# Escherichia coli bcsG, Cellulose biosynthesis protein BcsG [P37659]

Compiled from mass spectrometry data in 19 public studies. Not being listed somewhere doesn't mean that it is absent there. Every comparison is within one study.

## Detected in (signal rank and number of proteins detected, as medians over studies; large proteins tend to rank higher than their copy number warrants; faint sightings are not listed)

- cultured cells [no. 1400 of 2400 (9 studies, middle half 1300 to 1600)]
- biofilm [no. 1400 of 2100 (2 studies, 1200 to 1600)]

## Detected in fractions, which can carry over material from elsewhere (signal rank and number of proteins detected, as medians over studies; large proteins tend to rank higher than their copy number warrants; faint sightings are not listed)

- cultured cells, protein aggregates [no. 220 of 2400 (1 study)]
- cultured cells, membrane vesicles, gradient fraction 4 [no. 510 of 2000 (1 study)]
- cultured cells, membrane vesicles, gradient fraction 3 [no. 470 of 1600 (1 study)]
- cultured cells, membrane vesicles, gradient fraction 5 [no. 570 of 2000 (1 study)]

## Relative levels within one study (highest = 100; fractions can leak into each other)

- fractions of cultured cells: membrane vesicles, gradient fraction 4 100, membrane vesicles, gradient fraction 3 91, membrane vesicles, gradient fraction 5 81, membrane vesicles, gradient fraction 6 70, down to membrane vesicles 38

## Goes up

- aerobic vs anaerobic growth, wild type — Escherichia coli K-12 MG1655 cells grown in MOPS glucose minimal medium — 2.8-fold (n=3)
- 5x rnpA49 amplification vs rnpA49 parent, both at 40 C — Escherichia coli K-12 MG1655 cultures — 1.9-fold (n=2)
- tsp deletion vs wild type — Escherichia coli K-12 MG1655 cells in late stationary phase LB culture — 2.8-fold (n=3)

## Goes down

- editing-deficient IleRS vs wild-type IleRS, both with clpB deletion and valine added — Escherichia coli K-12 cells — 1.6-fold (n=4)
- valine added vs no addition, editing-deficient IleRS with clpB deletion — Escherichia coli K-12 cells — 1.6-fold (n=4)
- norvaline added vs no addition, editing-deficient IleRS with clpB deletion — Escherichia coli K-12 cells — 1.9-fold (n=4)
- valine added vs no addition, editing-deficient IleRS — Escherichia coli K-12 cells — 1.9-fold (n=4)
- norvaline added vs no addition, editing-deficient IleRS — Escherichia coli K-12 cells — 2.2-fold (n=4)
- lon E240K suppressor vs rnpA49 parent, both at 30 C — Escherichia coli K-12 MG1655 cultures — 1.9-fold (n=2)
- recA deletion vs wild type, both treated with ciprofloxacin — Escherichia coli ATCC 25922 cultures in LB medium — 1.7-fold (n=6)
- stationary phase (22 h) vs exponential phase (3 h) — Escherichia coli BLR(DE3) cells grown in Luria Bertani broth — 11-fold (n=5)
- Resc4 expression vs natural metC expression — soluble fraction of E. coli delta metC cells grown in minimal medium to stationary phase — quantified only in metC soluble (n=3)

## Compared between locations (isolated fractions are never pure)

- Tris/Triton X-100-soluble fraction vs Tris-soluble fraction — Escherichia coli K-12 MG1655 cells grown in LB to early stationary phase — quantified only in Triton-soluble (n=3)